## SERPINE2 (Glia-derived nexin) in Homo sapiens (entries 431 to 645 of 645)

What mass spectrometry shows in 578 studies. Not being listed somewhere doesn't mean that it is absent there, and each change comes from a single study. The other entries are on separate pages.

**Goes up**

human A375 melanoma cells; 6-thioguanine vs untreated, in parental cells: 11-fold (n=3, technical repeats)
human A375 melanoma cells; CR-1-31-B (10 nM, 36 h) vs DMSO: 1.5-fold (n=4)
BRAF-inhibitor-resistant human A375R melanoma cells selected with PLX4032 vs human A375 melanoma cells; BRAF-inhibitor-resistant A375R vs parental A375, both DMSO-treated: 1.8-fold (n=4)
human A549 lung adenocarcinoma cells; bleomycin (60 ug/mL, 72 h) vs DMSO control: 3.4-fold (n=5)
human A549 cells; influenza A virus infection (18 h) vs mock: 2.1-fold (n=3)
human A549 lung carcinoma cells; cisplatin vs dimethylformamide vehicle: 5.3-fold (n=5)
human A673 Ewing sarcoma cells with doxycycline-inducible EWSR1-FLI1 shRNA; doxycycline-induced EWSR1-FLI1 knockdown vs untreated: 3.5-fold (n=3)
human acute myeloid leukaemia cells; TGS1 knockdown vs control shRNA: quantified only in TGS1 knockdown (n=3)
culture medium of human articular cartilage explants; inflammatory cytokines (TNF-alpha, IL-6, sIL-6R) vs untreated: 4.3-fold (n=3, technical repeats)
human ASC/TERT1 adipose-derived mesenchymal stem cells carrying an empty vector; osteogenic induction for 14 days vs growth medium (day 0), mock control cells: 38-fold (n=3)
human ASC/TERT1 adipose-derived mesenchymal stem cells carrying a control shRNA vector; osteogenic induction for 14 days vs growth medium (day 0), control shRNA cells: 21-fold (n=3)
extracellular vesicles from conditioned medium of human bone marrow mesenchymal stromal cells vs extracellular vesicles prepared from unconditioned platelet lysate-supplemented culture medium; active MSC-EV preparations vs platelet lysate EV control: 21-fold (n=3)
extracellular vesicles released by primary human brain microvascular endothelial cells grown in culture; 50 µM morphine (24 h) vs untreated: 3.7-fold (n=3)
human BT-549 breast cancer cells vs human MCF-10A breast epithelial cells; BT-549 triple-negative breast cancer cells vs non-tumorigenic MCF-10A cells: 1.8-fold (n=9)
human Calu-3 lung adenocarcinoma cells; alpha variant SARS-CoV-2 (7 days) vs not infected: 1.4-fold (n=3)
human carotid artery tissue; atheromatous plaque vs healthy artery: quantified only in Atheroma (n=5)
human cerebral organoids derived from stem cells; day 70 vs day 0 of differentiation: 1.3-fold (n=4)
human cerebral organoids derived from stem cells; day 120 vs day 0 of differentiation: 2.2-fold (n=4)
newly synthesized secreted proteins in culture medium of patient-derived colon organoids; microsatellite stable colorectal cancer vs healthy colon: 17-fold (n=3)
primary human coronary artery endothelial cells cultured for 7 days; 1% O2 vs 20% O2 for 7 days: quantified only in 1% O2 (n=5)
conditioned basal media from primary human coronary artery smooth muscle cells; wild-type anastellin (30 µM, 24 h) vs untreated: 2.4-fold (n=3)
conditioned basal media from primary human coronary artery smooth muscle cells; L37AY40A mutant anastellin (30 µM, 24 h) vs untreated: 4.5-fold (n=3)
CT5-3hTERT cancer-associated fibroblast spheroids; everolimus vs DMSO: 1.8-fold (n=3)
CT5-3hTERT cancer-associated fibroblast spheroids; omipalisib vs DMSO: 1.9-fold (n=3)
cultured human cells (FamC set); Torin plus CK2 inhibitor vs Torin alone: 1.7-fold (n=4)
cultured human cells (FamC set); Torin plus ATR inhibitor vs Torin alone: 1.7-fold (n=4)
cultured human cells (FamB set); Torin plus ATR inhibitor vs Torin alone: 2-fold (n=4)
secreted proteins in serum-free culture supernatant of primary human dermal fibroblasts; P2 + P5 peptides vs untreated: 1.6-fold (n=3)
primary normal human epidermal keratinocytes (NHEK) expanded in culture; UVA irradiation (7 days) vs unirradiated: 3.9-fold (n=3)
human EW-1 Ewing sarcoma cells with doxycycline-inducible EWSR1-FLI1 shRNA; doxycycline-induced EWSR1-FLI1 knockdown vs untreated: 3.4-fold (n=3)
human EW-22 Ewing sarcoma cells with doxycycline-inducible EWSR1-FLI1 shRNA; doxycycline-induced EWSR1-FLI1 knockdown vs untreated: 2.3-fold (n=3)
conditioned medium of patient-derived human glioblastoma cell lines MGG4, MGG6 and MGG8; differentiated glioma cells vs glioma stem-like cells: 11-fold (n=3)
human GSC456 glioblastoma stem cells; YRDC knockdown vs control knockdown, both in high threonine medium: 1.6-fold (n=4)
human HCC827 lung adenocarcinoma cells; gefitinib-resistant HCC827/GR vs parental HCC827: quantified only in GR resistant (n=3)
human HCCLM3 hepatocellular carcinoma cells; TGFB1 (10 ng/mL, 48 h) vs untreated: 2.8-fold (n=3)
CD34-positive hematopoietic stem cells from mobilized peripheral blood of healthy donors, expanded in vitro; 14 days on 2D polystyrene vs day 0: 2.2-fold (n=4)
CD34-positive hematopoietic stem cells from mobilized peripheral blood of healthy donors, expanded in vitro; 14 days on 3D PDMS scaffolds vs day 0: 2.8-fold (n=4)
immature hepatocytes (day 16 of differentiation) derived from human embryonic stem cells; HNF4A DNA-binding domain deletion vs wild type, at day 16: 2.1-fold (n=4)
human HepG2 cells; simvastatin (25 µM, 48 h) vs vehicle control: 2.9-fold (n=3, technical repeats)
human HFFF-TERT fibroblasts; MG132 (from 2 h after infection) vs no MG132, in vaccinia virus infection at 12 h: 1.4-fold (n=3)
human HMC3 microglial cells; narciclasine (24 h) vs DMSO: 1.7-fold (n=3)
human HMC3 microglial cells; Torin2 (24 h) vs DMSO: 3.6-fold (n=3)
human HT-1080 fibrosarcoma cells; RSL3 vs vehicle (DMSO): 1.5-fold (n=3)
human HT29 colorectal cancer cells; PHD2 and GSTP1 double knockout vs control: 4.1-fold (n=3)
serum-free conditioned medium of human HTB94 chondrosarcoma cells; ADAM15 siRNA knockdown vs non-targeting control siRNA: 1.7-fold (n=3)
human hTERT RPE-1 retinal pigment epithelial cells; ionizing radiation-induced senescence vs proliferating cells: 3.7-fold (n=4)
NP-40-insoluble fraction of human IMR90 lung fibroblasts; replicative senescent vs proliferative: 2.6-fold (n=4)
NP-40-insoluble fraction of human IMR90 lung fibroblasts; replicative senescent vs proliferative, both ATP-supplemented: 2.7-fold (n=4)
NP-40-soluble fraction of human IMR90 lung fibroblasts; replicative senescent vs proliferative: 2-fold (n=4)
NP-40-soluble fraction of human IMR90 lung fibroblasts; replicative senescent vs proliferative, both ATP-supplemented: 2.3-fold (n=4)
total lysate of human IMR90 lung fibroblasts; replicative senescent vs proliferative: 2.1-fold (n=4)
proliferative early-passage human IMR90 lung fibroblasts; Inflachromene (5 days) vs untreated: 3-fold (n=3)
proliferative early-passage human IMR90 lung fibroblasts; DMAG-17 (3 days) vs untreated: 1.6-fold (n=3)
proliferative early-passage human IMR90 lung fibroblasts; serum starvation (0.01% FBS, 1 day) vs complete medium: 2.5-fold (n=3)
proliferative early-passage human IMR90 lung fibroblasts; hydrogen peroxide (2 h, lysed 24 h later) vs untreated: 1.9-fold (n=3)
human IMR90 lung fibroblasts; replicative senescence vs proliferative: 1.6-fold (n=4)
human IMR90 lung fibroblasts; replicative senescence vs proliferative, both treated with 8 uM Bortezomib for 4 h: 1.6-fold (n=4)
induced hepatocytes differentiated from human iPSCs in culture vs human induced pluripotent stem cells; induced hepatocytes vs iPSCs, both control: 1.7-fold (n=5)
human hiPSC-derived Ngn2-induced neurons vs human hiPSCs; Ngn2-induced neurons (18 days) vs hiPSCs: 2.4-fold (n=2)
infrarenal abdominal aorta tissue from human adults; aneurysm tissue without thrombus vs control aorta: 8-fold (n=5)
human iPSC-derived endothelial cells vs human induced pluripotent stem cells; iPSC-derived endothelial cells (day 21) vs undifferentiated iPSCs: 2.7-fold (n=3)
human Ff-I01 iPSCs differentiated into hepatocyte-like cells in 2D culture; day 4 of differentiation vs day 0 iPSCs: 17-fold (n=2)
human Ff-I01 iPSCs differentiated into hepatocyte-like cells in 2D culture; day 7 of differentiation vs day 0 iPSCs: 9.4-fold (n=3)
human Ff-I01 iPSCs differentiated into hepatocyte-like cells in 2D culture; day 9 of differentiation vs day 0 iPSCs: 20-fold (n=3)
human Ff-I01 iPSCs differentiated into hepatocyte-like cells in 2D culture; day 11 of differentiation vs day 0 iPSCs: 23-fold (n=3); this study has 3 more such comparisons
human K029A melanoma cells; pitavastatin (24 h) vs DMSO, in BRAF-inhibitor resistant cells: 3.2-fold (n=3)
human K029A melanoma cells; chronic BRAF-inhibitor resistant vs parental, both DMSO-treated: 4-fold (n=3)
chronically BRAF-inhibitor adapted human K029A melanoma cells; pitavastatin (24 h) vs DMSO, in LacZ-expressing cells: 2-fold (n=3)
human KGN granulosa tumor cells; 50 µM forskolin (24 h) vs ethanol solvent control: 1.9-fold (n=3)
culture medium of human kidney PDGFRβ+ mesenchymal cells; TGF-β1 (24 h) vs untreated: 1.6-fold (n=3)
culture medium of human kidney PDGFRβ+ mesenchymal cells; TGF-β1 (48 h) vs untreated: 1.7-fold (n=3)
culture medium of human kidney PDGFRβ+ mesenchymal cells; TGF-β1 (72 h) vs untreated: 1.9-fold (n=3)
culture medium of human kidney PDGFRβ+ mesenchymal cells; TGF-β1 (96 h) vs untreated: 2.1-fold (n=3)
left ventricular myocardial tissue of human adults; aortic valve stenosis vs mitral valve regurgitation: 5-fold (n=17)
human LNCaP cells grown in charcoal-stripped serum medium; 10 nM R1881 vs ethanol vehicle: quantified only in R1881 (n=3)
human LUHMES cells differentiated towards neurons in culture; day 15 of differentiation vs day 0, wild type: quantified only in WT day 15 (n=3)
lung tissue of non-small cell lung cancer patients; lung tumor vs normal tumor-adjacent tissue: 3-fold (n=25)
membrane proteins from human lung adenocarcinoma cell lines; CL1-5 cell line vs CL1-0 cell line: quantified only in CL1-5 (n=3)
human LX2 hepatic stellate cells; 25% cell-free amniotic fluid vs serum-free medium alone: 1.6-fold (n=3)
human LX2 hepatic stellate cells; TGFb vs serum-free medium alone: 2.1-fold (n=3)
human LX-2 hepatic stellate cell line lysates; TGF-β1 vs untreated: 5.6-fold (n=6)
conditioned medium of human LX-2 hepatic stellate cell line; TGF-β1 vs untreated: 3.2-fold (n=4)
human MDA-MB-231 breast cancer cells; palbociclib (7 days) vs DMSO, in serum-containing medium: 4.1-fold (n=2)
human MDA-MB-231 breast cancer cells; palbociclib (7 days) vs DMSO, serum-free medium for the last 24 h: 2.1-fold (n=3)
conditioned medium of human MIA PaCa-2 cells; MMP15 siRNA vs control siRNA: 5.2-fold (n=3)
conditioned medium of immortalized Duchenne muscular dystrophy human myotubes; TGFb1 (20 ng/ml, 5 h) vs untreated, both with control siRNA: 17-fold (n=3)
conditioned medium of immortalized Duchenne muscular dystrophy human myotubes; TGFb1 (20 ng/ml, 5 h) vs untreated, both with SETDB1 knockdown: 13-fold (n=3)
human OCI-Ly18 diffuse large B cell lymphoma cells; DOT1L inhibitor plus EZH2 inhibitor vs DMSO: 1.7-fold (n=4)
human OMM2.5 uveal melanoma cells expressing Cas9 with a doxycycline-inducible CDS2 sgRNA; doxycycline-induced CDS2 knockout vs DMSO vehicle: 2.6-fold (n=3)
human epithelial ovarian cancer cells; re-adherent cells vs spheroids: 1.6-fold (n=3)
human PaTu-8902 pancreatic cancer cells; 5 uM brequinar (24 h) vs DMSO: 1.4-fold (n=3)
human PaTu-8902 pancreatic cancer cells; 500 nM brequinar (7 days) vs DMSO: 2.8-fold (n=3)
human PaTu-8902 pancreatic cancer cells; 5 uM brequinar (7 days) vs DMSO: 2.2-fold (n=3)
human PaTu-8988T pancreatic cancer cells; 5 uM brequinar (24 h) vs DMSO: 1.4-fold (n=3)
human PC3 prostate cancer cells vs human RWPE-1 benign prostate epithelial cells; PC3 prostate cancer cells vs benign RWPE-1 cells, both in MEM: quantified only in PC3 (n=3)
human PC3 cells; compound T (48 h) vs DMSO: 2.1-fold (n=3)
conditioned medium of placenta-derived mesenchymal stromal cells from human donors; IL-1β priming vs unprimed: 2.1-fold (n=3)
human RD-ES Ewing sarcoma cells with doxycycline-inducible EWSR1-FLI1 shRNA; doxycycline-induced EWSR1-FLI1 knockdown vs untreated: 4-fold (n=3)
human ReNcell neural stem cells differentiated into neurons; day 18 vs day 0 of neuronal induction, 2D culture: 1.4-fold (n=2)
human RPE1 cells arrested in G1 with palbociclib; palbociclib 6 days vs 2 days: 1.4-fold (n=3)
in vitro differentiated human SGBS adipocytes; 10 µM TBBPA vs DMSO (8 days): 2.2-fold (n=4)
human SH-SY5Y neuroblastoma cells; differentiated vs undifferentiated, wild type: quantified only in Diff WT (n=3)
human SH-SY5Y neuroblastoma cells; differentiation for 10 days vs undifferentiated, wild type: 1.8-fold (n=3)
human SK-HEP-1 hepatocellular carcinoma cells; 3D culture vs 2D culture: 3.5-fold (n=4)
human SUM159 breast cancer cells; MZ1-resistant vs parental: 1.9-fold (n=4)
human SW1222 colorectal cancer cells; hypoxia vs normoxia, both at pH 6.4: 2.3-fold (n=3)
human SW1222 colorectal cancer cells; acidic pH 6.4 vs pH 7.4, both in hypoxia: 2.8-fold (n=3)
human SW620 colorectal adenocarcinoma cells vs human SW480 colorectal adenocarcinoma cells; SW620 vs SW480 cells: 1.9-fold (n=3)
intact dorsal forebrain-enriched telencephalic organoids grown from human H9 embryonic stem cells; day 90 vs day 60: 1.3-fold (n=3)
PMA-differentiated human THP-1 cells expressing dCas9-KRAB (CRISPRi); LPS (100 ng/ml, 8 h) vs unstimulated: 10-fold (n=6)
PMA-differentiated human THP-1 macrophages; MVA infection (12 h) vs mock-infected (12 h): 1.7-fold (n=2)
serum-free conditioned medium from PMA-differentiated human THP-1 macrophages; M2 polarisation (IL-4 and IL-13) vs unpolarised M0: 5.8-fold (n=3)
human U251 glioblastoma cells under continuous temozolomide treatment; temozolomide for 21 days vs untreated: 2.7-fold (n=5)
human U2OS osteosarcoma cells; Nutlin-3a (24 h) vs DMSO, in parental cells: 1.8-fold (n=10)
human U2OS osteosarcoma cells; Nutlin-3a (24 h) vs DMSO, in RFX7 knock-out cells: 1.8-fold (n=10)
human UM-Chor1 chordoma cells expressing Cas9; TBXT-inhibiting DARPin D4 vs control DARPin E3_5, both with non-targeting sgRNA: 1.7-fold (n=3)
secreted proteins in culture medium of human WI-26 fibroblasts; GRASP55 knockout vs wild type: 1.6-fold (n=4)
human WI-38 fibroblast cells; aging vs control: 2-fold

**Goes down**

human A375 melanoma cells; BRAF inhibitor-resistant vs sensitive A375 cells: 2.1-fold (n=3)
BRAF-inhibitor-resistant human A375R melanoma cells selected with PLX4032; CR-1-31-B (10 nM, 36 h) vs DMSO: 3.4-fold (n=4)
human A549 lung adenocarcinoma cells; dexamethasone (1 µM, 48 h) vs untreated: 3.2-fold (n=4)
conditioned medium of human adipocytes differentiated in culture from adipose-derived stem cells; HSL siRNA knockdown vs control GFP siRNA: 2.2-fold (n=8)
adrenal gland tissue from children; adrenocortical tumour vs normal adrenal tissue: 1.8-fold (n=32)
concentrated conditioned medium of human bone marrow-derived multipotent stromal cells cultured in serum-free medium; CHIR99021 vs untreated: 1.6-fold (n=4)
concentrated conditioned medium of human bone marrow-derived multipotent stromal cells cultured in serum-free medium; CHIR99021 plus IFN-gamma vs untreated: 1.6-fold (n=4)
brain organoids derived from human induced pluripotent stem cells; prototypic OROV BeAn infection vs mock: quantified only in Mock (n=3)
brain organoids derived from human induced pluripotent stem cells; novel reassortant OROV infection vs mock: quantified only in Mock (n=3)
primary normal human bronchial epithelial cells (NHBE) grown in culture; SARS-CoV-2 infection vs mock, both vehicle-treated: 1.7-fold (n=6)
human Calu-3 cells; SARS-CoV-2 infection (24 h) vs mock: 1.7-fold (n=3)
human carotid artery tissue; complicated lesion vs atheromatous plaque: quantified only in Atheroma (n=5)
brain microvessels isolated from post-mortem human cortex; development group (neonates and infants) vs children and adults: 1.8-fold (n=10)
cultured human cells (FamC set); Torin vs DMSO: 1.4-fold (n=4)
secreted proteins in conditioned medium of cultured human cells; STM METTL3 inhibitor vs DMSO: 1.5-fold (n=4)
conditioned medium of human H1299 leader subpopulation cells vs conditioned medium of human H1299 follower subpopulation cells; leader vs follower subpopulation: 9.9-fold (n=4)
normal human dermal fibroblasts cultured in vitro; conversion into adipocyte-like cells vs non-converted fibroblasts: 2.2-fold (n=6)
adipocytes differentiated in culture from stromal vascular fraction cells of human subcutaneous adipose tissue; rosiglitazone vs solvent control: 4.1-fold (n=7)
conditioned medium of human DiFi colorectal cancer cells; 3D bioreactor vs 2D plate culture, exomeres: 5.4-fold (n=3)
conditioned medium of human DiFi colorectal cancer cells; 3D bioreactor vs 2D plate culture, supermeres: 14-fold (n=3)
human HCT116 cells; indisulam (24 h) vs DMSO: 1.6-fold (n=6)
human HEK293 cells; BI03058451 (1 µM, 24 h) vs DMSO: 1.7-fold (n=3)
human HEK293 cells; cycloheximide (100 µg/ml, 24 h) vs DMSO: 1.7-fold (n=3)
human HEK293 cells; CC-885 (1 µM, 24 h) vs DMSO: 1.7-fold (n=3)
human HEK293 cells; COX6B1 knockout vs wild type: quantified only in Wild type (n=3)
extracellular vesicles from human HEK-293T cells; TSPAN2 overexpression vs CD63 overexpression: 2-fold (n=3)
human HEK293T cells; MG132 vs DMSO in cysteine-free medium: 2.2-fold (n=4)
hepatic progenitor cells (day 9 of differentiation) derived from human embryonic stem cells; HNF4A DNA-binding domain deletion vs wild type, at day 9: 2.2-fold (n=4)
hepatic progenitor cells (day 9 of differentiation) derived from human embryonic stem cells; HNF4A SUMO consensus motif mutant (K365R, D367A) vs wild type, at day 9: 1.5-fold (n=4)
human HFFF-TERT fibroblasts, cell-surface glycoprotein enrichment; vaccinia virus infection (18 h) vs mock: 3.5-fold (n=2)
human HFFF-TERT telomerase-immortalised foreskin fibroblasts; MVA infection (8 h) vs mock-infected: 1.4-fold (n=2)
human HFFF-TERT telomerase-immortalised foreskin fibroblasts; MVA infection (12 h) vs mock-infected: 1.7-fold (n=2)
cell surface of human HF-TERT fibroblasts infected with HCMV for 72 h; anti-ADAM17 antibody D1(A12) vs untreated, in cells infected with HCMV lacking UL148 and UL148D: 1.9-fold (n=2)
human HT-1080 cells; PSTK knockout vs wild type, both treated with BSO: quantified only in wild type + BSO (n=5)
H9 human embryonic stem cells differentiating into induced neurons by NGN2 induction; day 1 vs day 0 of neuronal differentiation: 2.4-fold (n=2)
H9 human embryonic stem cells differentiating into induced neurons by NGN2 induction; day 2 vs day 0 of neuronal differentiation: 3.2-fold (n=2)
H9 human embryonic stem cells differentiating into induced neurons by NGN2 induction; day 4 vs day 0 of neuronal differentiation: 3-fold (n=2)
H9 human embryonic stem cells differentiating into induced neurons by NGN2 induction; day 6 vs day 0 of neuronal differentiation: 3.7-fold (n=2); this study has 3 more such comparisons
human iPSC-derived cells carrying doxycycline-inducible NGN2, cultured feeder-free; day 7 of neuronal induction vs undifferentiated iPSCs: 3.9-fold (n=3)
human induced pluripotent stem cells differentiated into keratinocytes in culture; day 17 of differentiation vs day 0: quantified only in Day 0 (n=5)
human KOLF2.1J iPSCs differentiated into neurons in culture; day 3 of neuronal differentiation vs undifferentiated iPSCs: 3.2-fold (n=5)
human KOLF2.1J iPSCs differentiated into neurons in culture; day 21 of neuronal differentiation vs undifferentiated iPSCs: 1.8-fold (n=5)
human KOLF2.1J iPSCs differentiated into neurons in culture; day 28 of neuronal differentiation vs undifferentiated iPSCs: 1.5-fold (n=5)
human K029A melanoma cells; pitavastatin plus GGPP vs pitavastatin alone, in BRAF-inhibitor resistant cells: 3.3-fold (n=3)
iPSC-derived kidney organoids at day 20 of differentiation; hypoxia (1% O2, 48 h) vs normoxia at day 20: 2.1-fold (n=4)
immortalized human KM155C25 skeletal muscle satellite cells; differentiation day 2 (48 h) vs proliferating myoblasts (day -1): 1.4-fold (n=3)
immortalized human KM155C25 skeletal muscle satellite cells; differentiation day 3 (72 h) vs proliferating myoblasts (day -1): 1.4-fold (n=3)
immortalized human KM155C25 skeletal muscle satellite cells; differentiation day 4 (96 h) vs proliferating myoblasts (day -1): 1.4-fold (n=3)
human MD55A3 melanoma cells; IFNγ (250 U/ml, 48 h) vs untreated: 3.1-fold (n=2)
human MDA-MB-231 breast cancer cells vs human MCF-10A breast epithelial cells; MDA-MB-231 triple-negative breast cancer cells vs non-tumorigenic MCF-10A cells: 8.7-fold (n=9)
human RD embryonal rhabdomyosarcoma cells; STAU1 knockdown vs control: 2.6-fold (n=3)
human ReNcell neural stem cells differentiated into neurons; day 18 vs day 0 of neuronal induction, 3D culture: 1.4-fold (n=2)
human RPE1 cells arrested in G1 with palbociclib; enlarged cells vs contact-inhibited cells, both in palbociclib for 6 days: 2.3-fold (n=3)
in vitro differentiated human SGBS adipocytes; 10 µM TBBPS vs DMSO (4 days): 1.7-fold (n=4)
in vitro differentiated human SGBS adipocytes; 10 µM TCBPS vs DMSO (4 days): 1.6-fold (n=4)
in vitro differentiated human SGBS adipocytes; rosiglitazone vs DMSO (8 days): 1.6-fold (n=3)
human SK-N-BE2 neuroblastoma cells; VZV infection (48 h) vs uninfected: 3.5-fold (n=12)
human SK-N-BE2 neuroblastoma cells; VZV infection (22 h) vs uninfected: 3.2-fold (n=4)
human SK-N-BE2 neuroblastoma cells; VZV infection (30 h) vs uninfected: 4-fold (n=4)
sonicate fluid from arthroplasty components removed at revision surgery from people; periprosthetic joint infection vs non-infectious arthroplasty failure: 1.9-fold (n=24)
laser-microdissected grey matter of temporal cortex from human post-mortem brain; semantic dementia vs non-demented controls: 1.6-fold (n=22)
human naive pluripotent stem cells differentiated in 2D culture toward trophectoderm; 2% DMSO vs N2B27 medium without DMSO: 1.9-fold
human U-2 OS osteosarcoma cells; 32 °C vs 37 °C in non-silencing control cells: 1.7-fold (n=4)
human U-2 OS osteosarcoma cells; 32 °C vs 37 °C in CPSF6 knockdown cells: 1.6-fold (n=4)
human WERI-RB1 retinoblastoma cells; etoposide-resistant WERI-ETOR vs parental WERI-RB1: 4.7-fold (n=5)

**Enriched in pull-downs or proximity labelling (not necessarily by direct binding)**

anti-HA pull-downs from human A375 melanoma cells; HA-EDEM2 pull-down vs empty vector pull-down: 130-fold (n=3)
newly synthesized proteins enriched by click chemistry from culture medium of human A375 melanoma cells; AHA-labeled newly synthesized protein enrichment vs methionine-only negative control, both untreated: 2.3-fold (n=4)
anti-HA pull-downs of lysate from human BT549 breast cancer cells; HA-Ub-PA probe pull-down vs no-probe control: 2.2-fold (n=2)
lysosome immunoprecipitations from human 293T cells expressing tagged TMEM192; TMEM192-3xHA vs TMEM192-2xFLAG IP, in parental cells: quantified only in PAR HA LysoIP (n=4)
lysosome immunoprecipitations from human 293T cells expressing tagged TMEM192; TMEM192-3xHA vs TMEM192-2xFLAG IP, in TECPR2 mutant cells: quantified only in MUT HA LysoIP (n=4)
culture medium of human 293T cells; biotinylated glycoproteins vs non-biotinylated background, TECPR2 mutant cells: 41-fold (n=4)
streptavidin pull-downs of biotinylated proteins from human HEK293 T-REx cells expressing miniTurboID-V5; PRICKLE2 miniTurboID vs miniTurboID alone: 7.1-fold (n=5)
streptavidin pull-downs of biotinylated proteins from human HEK293 T-REx cells expressing miniTurboID-V5; PRICKLE3 miniTurboID vs miniTurboID alone: 5.3-fold (n=5)
streptavidin pull-downs of newly synthesized extracellular matrix proteins from human NCI-H358 lung carcinoma cell tumoroids; Ac4GalNAz-labelled pull-down vs vehicle (DMSO) pull-down: quantified only in tumoroid Ac4GalNAz (n=4)

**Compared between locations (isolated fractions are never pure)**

Homo sapiens; embryonal carcinoma cells vs foreskin fibroblasts: 1.7-fold lower (n=3)
Homo sapiens A549 cells; late vs early endosomes, infected without amphotericin B: 2.3-fold higher (n=3)
Homo sapiens culture medium; amniotic mesenchymal stem cell medium vs amniotic epithelial cell medium: 7.1-fold higher (n=3)
guanidine-HCl extracts of thoracic aortic aneurysm tissue from patients; heparin cation exchange peak vs protein extract: 4.4-fold higher (n=4)
Homo sapiens; blood outgrowth endothelial cells vs umbilical vein endothelial cells, both untreated: 8.2-fold higher (n=3)
archival FFPE triple-negative breast cancer tissue, laser-microdissected cellular neighborhoods; immune-enriched vs tumor-enriched cellular neighborhood: 3.2-fold higher (n=4)
Homo sapiens culture medium; CAF secretome vs colorectal cancer cell secretome: 2.6-fold higher (n=9)
Homo sapiens; cancer-associated fibroblasts vs cancer cell lines: 6.8-fold higher (n=3)
Homo sapiens cardiac progenitor cells extracellular vesicles; P1 subpopulation vs unfractionated bulk sEVs: 2.4-fold lower (n=4)
Homo sapiens cerebrospinal fluid; extracellular vesicles vs input CSF: 11-fold higher (n=2, technical repeats)
Homo sapiens; embryonic stem cells vs foreskin fibroblasts: quantified only in Fibroblasts (n=3)
Homo sapiens; fibroblasts vs iPSCs: 7.1-fold higher (n=3)
Homo sapiens; foreskin fibroblasts vs H9 embryonic stem cells: 5.7-fold higher (n=3)
Homo sapiens; foreskin fibroblasts vs HS980 embryonic stem cells: 4.1-fold higher (n=3)
Homo sapiens foreskin fibroblasts; nuclear vs cytoplasmic fraction, mock-infected: 1.8-fold lower (n=3)
Homo sapiens; hepatic stellate cells vs hepatocytes: 160-fold higher (n=3)
extracellular vesicles from human MDA-MB-231 breast cancer cells; MoVes vs small EVs: 2.6-fold lower (n=3)
serum-free conditioned medium of human MRC5 lung fibroblasts; extracellular vesicle fraction vs soluble factor fraction: 4.3-fold lower (n=5)
Homo sapiens; subacromial bursa vs supraspinatus tendon: 1.6-fold lower (n=7)
human SW620 colorectal cancer cells; small membrane-bound remnants vs cell lysate: quantified only in SW620 sMB-R (n=3)
Homo sapiens trophectoderm stem cells; extruded nanovesicles vs whole cell lysate: 2.8-fold higher (n=5)
Homo sapiens trophectoderm stem cells; extracellular vesicles vs whole cell lysate: 23-fold higher (n=6)
Homo sapiens; whole adipose tissue vs stromal vascular fraction: 16-fold higher (n=7)